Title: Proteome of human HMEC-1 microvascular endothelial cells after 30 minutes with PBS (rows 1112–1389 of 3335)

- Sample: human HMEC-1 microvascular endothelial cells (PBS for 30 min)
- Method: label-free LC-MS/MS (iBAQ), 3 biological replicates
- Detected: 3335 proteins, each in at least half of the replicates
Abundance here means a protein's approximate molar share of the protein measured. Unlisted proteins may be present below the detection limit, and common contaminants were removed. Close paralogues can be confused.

- ATP-dependent DNA helicase Q1 (RECQL); 100 ppm
- Serine palmitoyltransferase 1 (SPTLC1); 100 ppm
- Peptidyl-tRNA hydrolase 2, mitochondrial (PTRH2); 99 ppm
- Ras-related protein Rab-3B (RAB3B); 99 ppm
- N-alpha-acetyltransferase 15, NatA auxiliary subunit (NAA15); 99 ppm
- Methionine aminopeptidase 2 (METAP2); 99 ppm
- Anamorsin (CIAPIN1); 99 ppm
- Heterogeneous nuclear ribonucleoprotein D-like (HNRNPDL); 98 ppm
- LRP chaperone MESD (MESD); 98 ppm
- Omega-amidase NIT2 (NIT2); 98 ppm
- Pterin-4-alpha-carbinolamine dehydratase (PCBD1); 98 ppm
- Glycogenin-1 (GYG1); 98 ppm
- Dynactin subunit 3 (DCTN3); 97 ppm
- Cytochrome b-c1 complex subunit 1, mitochondrial (UQCRC1); 97 ppm
- Kinesin light chain 1 (KLC1); 97 ppm
- DNA-directed RNA polymerases I, II, and III subunit RPABC3 (POLR2H); 97 ppm
- Leucine-rich repeat flightless-interacting protein 1 (LRRFIP1); 97 ppm
- V-type proton ATPase catalytic subunit A (ATP6V1A); 96 ppm
- Protein LYRIC (MTDH); 96 ppm
- Heme-binding protein 1 (HEBP1); 96 ppm
- Proteasome subunit beta type-9 (PSMB9); 96 ppm
- Polyadenylate-binding protein 4 (PABPC4); 96 ppm
- Prolyl 3-hydroxylase 1 (P3H1); 96 ppm
- Protein RER1 (RER1); 96 ppm
- Actin-related protein 2/3 complex subunit 1A (ARPC1A); 96 ppm
- Pachytene checkpoint protein 2 homolog (TRIP13); 96 ppm
- Dynactin subunit 1 (DCTN1); 96 ppm
- Dynamin-1-like protein (DNM1L); 95 ppm
- Cyclin-dependent kinase 4 (CDK4); 95 ppm
- TIP41-like protein (TIPRL); 95 ppm
- Enoyl-CoA delta isomerase 2 (ECI2); 95 ppm
- Protein disulfide-isomerase TMX3 (TMX3); 95 ppm
- Aminopeptidase N (ANPEP); 95 ppm
- Ataxin-10 (ATXN10); 94 ppm
- Bcl-2-associated transcription factor 1 (BCLAF1); 94 ppm
- Eukaryotic initiation factor 4A-II (EIF4A2); 94 ppm
- PDZ and LIM domain protein 4 (PDLIM4); 94 ppm
- Transcription factor p65 (RELA); 94 ppm
- Calcium-binding protein 39 (CAB39); 94 ppm
- Inactive C-alpha-formylglycine-generating enzyme 2 (SUMF2); 94 ppm
- Ferritin heavy chain (FTH1); 94 ppm
- Cytochrome c oxidase subunit 6C (COX6C); 94 ppm
- Splicing factor 3B subunit 5 (SF3B5); 94 ppm
- Valine--tRNA ligase (VARS1); 94 ppm
- Sorting nexin-2 (SNX2); 94 ppm
- Programmed cell death protein 10 (PDCD10); 93 ppm
- Protein PBDC1 (PBDC1); 93 ppm
- Multifunctional protein CAD (CAD); 93 ppm
- Nuclear pore complex protein Nup93 (NUP93); 93 ppm
- ADP-ribosylation factor-like protein 1 (ARL1); 93 ppm
- Leucine-rich repeat-containing protein 47 (LRRC47); 93 ppm
- Torsin-1A-interacting protein 1 (TOR1AIP1); 93 ppm
- Protein NipSnap homolog 3A (NIPSNAP3A); 92 ppm
- Cytochrome c oxidase subunit 6A1, mitochondrial (COX6A1); 92 ppm
- RNA-binding protein RO60 (RO60); 92 ppm
- Ubiquitin-conjugating enzyme E2 Z (UBE2Z); 92 ppm
- Serine racemase (SRR); 92 ppm
- Peroxisomal multifunctional enzyme type 2 (HSD17B4); 92 ppm
- Cell surface glycoprotein MUC18 (MCAM); 92 ppm
- Signal peptidase complex subunit 2 (SPCS2); 91 ppm
- COP9 signalosome complex subunit 5 (COPS5); 91 ppm
- Guanine nucleotide-binding protein subunit alpha-11 (GNA11); 91 ppm
- Eukaryotic translation initiation factor 5B (EIF5B); 91 ppm
- Casein kinase II subunit alpha' (CSNK2A2); 91 ppm
- Signal transducing adapter molecule 1 (STAM); 91 ppm
- Cytochrome c oxidase subunit 2 (MT-CO2); 91 ppm
- Thymidylate synthase (TYMS); 91 ppm
- Small ubiquitin-related modifier 1 (SUMO1/SUMO1P1); 91 ppm
- Signal recognition particle subunit SRP72 (SRP72); 91 ppm
- Tyrosine-protein phosphatase non-receptor type 1 (PTPN1); 91 ppm
- Delta(3,5)-Delta(2,4)-dienoyl-CoA isomerase, mitochondrial (ECH1); 90 ppm
- Nucleoprotein TPR (TPR); 90 ppm
- Protein FAM136A (FAM136A); 90 ppm
- 2',3'-cyclic-nucleotide 3'-phosphodiesterase (CNP); 90 ppm
- Probable ATP-dependent RNA helicase DDX46 (DDX46); 90 ppm
- Ras suppressor protein 1 (RSU1); 90 ppm
- Coiled-coil-helix-coiled-coil-helix domain-containing protein 2 (CHCHD2/CHCHD2P9); 89 ppm
- Non-selective voltage-gated ion channel VDAC3 (VDAC3); 89 ppm
- Superoxide dismutase [Mn], mitochondrial (SOD2); 89 ppm
- SAP domain-containing ribonucleoprotein (SARNP); 89 ppm
- Importin subunit alpha-5 (KPNA1); 89 ppm
- N-terminal Xaa-Pro-Lys N-methyltransferase 1 (NTMT1); 89 ppm
- Long-chain-fatty-acid--CoA ligase 4 (ACSL4); 89 ppm
- Endothelial protein C receptor (PROCR); 89 ppm
- Rap1 GTPase-GDP dissociation stimulator 1 (RAP1GDS1); 89 ppm
- Adenylate kinase 4, mitochondrial (AK4); 89 ppm
- Transmembrane protein 263 (TMEM263); 88 ppm
- UDP-glucose:glycoprotein glucosyltransferase 1 (UGGT1); 88 ppm
- Coiled-coil domain-containing protein 50 (CCDC50); 88 ppm
- Prenylcysteine oxidase 1 (PCYOX1); 88 ppm
- Protein kinase C and casein kinase substrate in neurons protein 2 (PACSIN2); 87 ppm
- General vesicular transport factor p115 (USO1); 87 ppm
- Transcription elongation factor A protein 1 (TCEA1); 87 ppm
- RNA-binding motif protein, X chromosome (RBMX/RBMXL1); 87 ppm
- High mobility group protein B3 (HMGB3); 87 ppm
- DnaJ homolog subfamily B member 1 (DNAJB1); 87 ppm
- Dolichyl-diphosphooligosaccharide--protein glycosyltransferase subunit STT3A (STT3A); 87 ppm
- Histone chaperone ASF1B (ASF1B); 87 ppm
- DNA replication licensing factor MCM5 (MCM5); 87 ppm
- Protein dpy-30 homolog (DPY30); 86 ppm
- Ran-binding protein 3 (RANBP3); 86 ppm
- Deoxyhypusine hydroxylase (DOHH); 86 ppm
- Structural maintenance of chromosomes protein 2 (SMC2); 86 ppm
- Myosin phosphatase Rho-interacting protein (MPRIP); 86 ppm
- DnaJ homolog subfamily B member 11 (DNAJB11); 86 ppm
- Cation-dependent mannose-6-phosphate receptor (M6PR); 86 ppm
- Glutamine amidotransferase-like class 1 domain-containing protein 3, mitochondrial (GATD3); 86 ppm
- Integrin alpha-3 (ITGA3); 85 ppm
- Ras-related protein Rab-5A (RAB5A); 85 ppm
- NAD-dependent malic enzyme, mitochondrial (ME2); 85 ppm
- Small COPII coat GTPase SAR1B (SAR1B); 85 ppm
- Ragulator complex protein LAMTOR1 (LAMTOR1); 85 ppm
- U2 snRNP-associated SURP motif-containing protein (U2SURP); 85 ppm
- L-aminoadipate-semialdehyde dehydrogenase-phosphopantetheinyl transferase (AASDHPPT); 85 ppm
- Translin-associated protein X (TSNAX); 85 ppm
- Selenide, water dikinase 1 (SEPHS1); 85 ppm
- Brain acid soluble protein 1 (BASP1); 84 ppm
- Calmodulin-3 (CALM3/CALM2/CALM1); 84 ppm
- Transferrin receptor protein 1 (TFRC); 84 ppm
- Transcriptional activator protein Pur-alpha (PURA); 84 ppm
- Protein transport protein Sec24C (SEC24C); 84 ppm
- Protein LSM12 (LSM12); 84 ppm
- RNA cytosine C(5)-methyltransferase NSUN2 (NSUN2); 83 ppm
- Apoptosis inhibitor 5 (API5); 83 ppm
- Structural maintenance of chromosomes protein 4 (SMC4); 83 ppm
- General transcription factor IIF subunit 2 (GTF2F2); 83 ppm
- Trafficking protein particle complex subunit 3 (TRAPPC3); 83 ppm
- Signal recognition particle receptor subunit beta (SRPRB); 83 ppm
- Histone-arginine methyltransferase CARM1 (CARM1); 83 ppm
- GTP:AMP phosphotransferase AK3, mitochondrial (AK3); 83 ppm
- Cytochrome b-c1 complex subunit Rieske, mitochondrial (UQCRFS1/UQCRFS1P1); 83 ppm
- Protein diaphanous homolog 1 (DIAPH1); 83 ppm
- Podocalyxin (PODXL); 83 ppm
- Dipeptidyl peptidase 3 (DPP3); 83 ppm
- AP-3 complex subunit sigma-1 (AP3S1); 82 ppm
- Succinate--CoA ligase [GDP-forming] subunit beta, mitochondrial (SUCLG2); 82 ppm
- Succinyl-CoA:3-ketoacid coenzyme A transferase 1, mitochondrial (OXCT1); 82 ppm
- Splicing factor 3A subunit 3 (SF3A3); 82 ppm
- UBX domain-containing protein 1 (UBXN1); 82 ppm
- Protein lin-7 homolog C (LIN7C); 82 ppm
- Pyridoxal kinase (PDXK); 82 ppm
- Tubulin gamma-1 chain (TUBG1/TUBG2); 82 ppm
- Integrin alpha-5 (ITGA5); 82 ppm
- Serine/threonine-protein phosphatase 2A 55 kDa regulatory subunit B alpha isoform (PPP2R2A); 82 ppm
- Beta-hexosaminidase subunit beta (HEXB); 82 ppm
- Eukaryotic translation initiation factor 2A (EIF2A); 82 ppm
- Xaa-Pro dipeptidase (PEPD); 81 ppm
- BRCA2 and CDKN1A-interacting protein (BCCIP); 81 ppm
- Acyl-protein thioesterase 1 (LYPLA1); 81 ppm
- PRA1 family protein 2 (PRAF2); 81 ppm
- Pyrroline-5-carboxylate reductase 1, mitochondrial (PYCR1); 81 ppm
- Interferon-induced, double-stranded RNA-activated protein kinase (EIF2AK2); 81 ppm
- RNA-binding protein FXR2 (FXR2); 81 ppm
- Protein phosphatase 1 regulatory subunit 12A (PPP1R12A); 81 ppm
- Matrin-3 (MATR3); 81 ppm
- Vacuolar protein sorting-associated protein 4B (VPS4B); 81 ppm
- Fibronectin (FN1); 80 ppm
- Cytochrome b-c1 complex subunit 2, mitochondrial (UQCRC2); 80 ppm
- Fatty acid CoA ligase Acsl3 (ACSL3); 80 ppm
- Mitochondrial-processing peptidase subunit beta (PMPCB); 79 ppm
- Survival of motor neuron-related-splicing factor 30 (SMNDC1); 79 ppm
- Galactokinase (GALK1); 79 ppm
- Nucleolar protein 58 (NOP58); 79 ppm
- Transforming growth factor beta-1-induced transcript 1 protein (TGFB1I1); 79 ppm
- Muscleblind-like protein 1 (MBNL1/MBNL2); 79 ppm
- Mitotic spindle assembly checkpoint protein MAD2A (MAD2L1); 79 ppm
- Surfeit locus protein 4 (SURF4); 79 ppm
- Medium-chain specific acyl-CoA dehydrogenase, mitochondrial (ACADM); 79 ppm
- Arf-GAP domain and FG repeat-containing protein 1 (AGFG1); 79 ppm
- Lon protease homolog, mitochondrial (LONP1); 79 ppm
- Ubiquitin-like protein 5 (UBL5); 79 ppm
- Vacuolar protein sorting-associated protein 29 (VPS29); 79 ppm
- ATP synthase F(0) complex subunit 8 (MT-ATP8); 79 ppm
- UV excision repair protein RAD23 homolog A (RAD23A); 79 ppm
- Crk-like protein (CRKL); 78 ppm
- Oxygen-dependent coproporphyrinogen-III oxidase, mitochondrial (CPOX); 78 ppm
- Guanylate kinase (GUK1); 78 ppm
- Ribosomal L1 domain-containing protein 1 (RSL1D1); 78 ppm
- Hepatoma-derived growth factor-related protein 2 (HDGFL2); 78 ppm
- Cysteine--tRNA ligase, cytoplasmic (CARS1); 77 ppm
- E3 ubiquitin-protein ligase NEDD4 (NEDD4); 77 ppm
- E3 ubiquitin-protein ligase RBX1 (RBX1); 77 ppm
- DnaJ homolog subfamily C member 7 (DNAJC7); 77 ppm
- Aspartyl/asparaginyl beta-hydroxylase (ASPH); 77 ppm
- Nucleolar protein 56 (NOP56); 77 ppm
- Ragulator complex protein LAMTOR3 (LAMTOR3); 77 ppm
- Proteasome assembly chaperone 1 (PSMG1); 76 ppm
- Syntaxin-12 (STX12); 76 ppm
- m7GpppX diphosphatase (DCPS); 76 ppm
- Nuclear protein localization protein 4 homolog (NPLOC4); 76 ppm
- Protein MEMO1 (MEMO1); 76 ppm
- Succinate dehydrogenase assembly factor 2, mitochondrial (SDHAF2); 75 ppm
- Neutral amino acid transporter B(0) (SLC1A5); 75 ppm
- Lipoma-preferred partner (LPP); 75 ppm
- Peptidyl-prolyl cis-trans isomerase FKBP2 (FKBP2); 75 ppm
- H/ACA ribonucleoprotein complex subunit DKC1 (DKC1); 75 ppm
- Retinol dehydrogenase 11 (RDH11); 75 ppm
- Dihydropteridine reductase (QDPR); 75 ppm
- Transcription and mRNA export factor ENY2 (ENY2); 75 ppm
- BPTF-associated chromatin complex component 1 (BACC1); 75 ppm
- NAD(P)H-hydrate epimerase (NAXE); 74 ppm
- Signal recognition particle 19 kDa protein (SRP19); 74 ppm
- Aminoacyl tRNA synthase complex-interacting multifunctional protein 2 (AIMP2); 74 ppm
- Damage-control phosphatase ARMT1 (ARMT1); 74 ppm
- Xaa-Pro aminopeptidase 1 (XPNPEP1); 74 ppm
- Polyadenylate-binding protein 2 (PABPN1); 74 ppm
- EH domain-containing protein 4 (EHD4); 74 ppm
- Diablo IAP-binding mitochondrial protein (DIABLO); 73 ppm
- Importin-9 (IPO9); 73 ppm
- Dihydrofolate reductase (DHFR); 73 ppm
- Deoxycytidylate deaminase (DCTD); 73 ppm
- Palmitoyl-protein thioesterase ABHD10, mitochondrial (ABHD10); 73 ppm
- Ubiquitin-like-conjugating enzyme ATG3 (ATG3); 73 ppm
- Alpha-parvin (PARVA); 73 ppm
- Ras-related protein Rab-8B (RAB8B); 72 ppm
- Syntaxin-7 (STX7); 72 ppm
- Switch-associated protein 70 (SWAP70); 72 ppm
- Ubiquitin-like modifier-activating enzyme 6 (UBA6); 72 ppm
- Nucleobindin-2 (NUCB2); 72 ppm
- IST1 homolog (IST1); 72 ppm
- Proteasome subunit beta type-8 (PSMB8); 72 ppm
- NudC domain-containing protein 1 (NUDCD1); 72 ppm
- Presequence protease, mitochondrial (PITRM1); 72 ppm
- Ras-related protein Rab-5B (RAB5B); 71 ppm
- Astrocytic phosphoprotein PEA-15 (PEA15); 71 ppm
- Mapk-regulated corepressor-interacting protein 1 (MCRIP1); 71 ppm
- Ataxin-2-like protein (ATXN2L); 71 ppm
- Secretory carrier-associated membrane protein 2 (SCAMP2); 71 ppm
- CDGSH iron-sulfur domain-containing protein 2 (CISD2); 71 ppm
- Transmembrane protein 33 (TMEM33); 71 ppm
- Large neutral amino acids transporter small subunit 1 (SLC7A5); 71 ppm
- H/ACA ribonucleoprotein complex subunit 2 (NHP2); 71 ppm
- Dr1-associated corepressor (DRAP1); 70 ppm
- Protein transport protein Sec61 subunit gamma (SEC61G); 70 ppm
- Guanine nucleotide-binding protein G(i) subunit alpha-3 (GNAI3); 70 ppm
- Mitochondrial fission 1 protein (FIS1); 70 ppm
- Dual specificity mitogen-activated protein kinase kinase 2 (MAP2K2); 70 ppm
- Translocon-associated protein subunit alpha (SSR1); 69 ppm
- Secretory carrier-associated membrane protein 3 (SCAMP3); 69 ppm
- Sodium/potassium-transporting ATPase subunit beta-1 (ATP1B1); 69 ppm
- Ubiquitin-conjugating enzyme E2 H (UBE2H); 69 ppm
- Hsp70-binding protein 1 (HSPBP1); 69 ppm
- Protein phosphatase 1 regulatory subunit 7 (PPP1R7); 69 ppm
- ATP-binding cassette sub-family F member 1 (ABCF1); 69 ppm
- Cell division cycle 5-like protein (CDC5L); 69 ppm
- CYFIP-related Rac1 interactor B (CYRIB); 69 ppm
- Hydroxysteroid dehydrogenase-like protein 2 (HSDL2); 69 ppm
- Condensin complex subunit 2 (NCAPH); 69 ppm
- U6 snRNA-associated Sm-like protein LSm1 (LSM1); 69 ppm
- Histone deacetylase 1 (HDAC1); 69 ppm
- Myosin-14 (MYH14); 69 ppm
- GDP-fucose protein O-fucosyltransferase 1 (POFUT1); 68 ppm
- Enhancer of mRNA-decapping protein 4 (EDC4); 68 ppm
- D-aminoacyl-tRNA deacylase 1 (DTD1); 68 ppm
- Dihydrolipoyllysine-residue acetyltransferase component of pyruvate dehydrogenase complex, mitochondrial (DLAT); 68 ppm
- Tripeptidyl-peptidase 1 (TPP1); 68 ppm
- Protein ZNRD2 (ZNRD2); 68 ppm
- YTH domain-containing family protein 3 (YTHDF3); 68 ppm
- Hydroxyacyl-coenzyme A dehydrogenase, mitochondrial (HADH); 68 ppm
- Protein flightless-1 homolog (FLII); 68 ppm
- Ubiquitin carboxyl-terminal hydrolase 10 (USP10); 67 ppm
- Nucleolysin TIAR (TIAL1); 67 ppm
- Mitochondrial import receptor subunit TOM34 (TOMM34); 67 ppm
- Uridine 5'-monophosphate synthase (UMPS); 67 ppm
- Monocarboxylate transporter 4 (SLC16A3); 67 ppm
- Calcineurin B homologous protein 1 (CHP1); 67 ppm
- Protein NDRG3 (NDRG3); 67 ppm
- cAMP-dependent protein kinase catalytic subunit alpha (PRKACA); 67 ppm
- Eukaryotic translation initiation factor 4 gamma 2 (EIF4G2); 67 ppm
- Cyclin-dependent kinase 2 (CDK2); 66 ppm
- 3'(2'),5'-bisphosphate nucleotidase 1 (BPNT1); 66 ppm
- Proteasome maturation protein (POMP); 66 ppm
- SLC35A4 upstream open reading frame protein (SLC35A4); 66 ppm
- Cytochrome b-c1 complex subunit 7 (UQCRB); 66 ppm
- Heterogeneous nuclear ribonucleoprotein R (HNRNPR); 66 ppm
- ATP-dependent RNA helicase DDX39A (DDX39A); 66 ppm
- Phosphoribosyl pyrophosphate synthase-associated protein 2 (PRPSAP2); 66 ppm
- Mitochondrial 2-oxoglutarate/malate carrier protein (SLC25A11); 66 ppm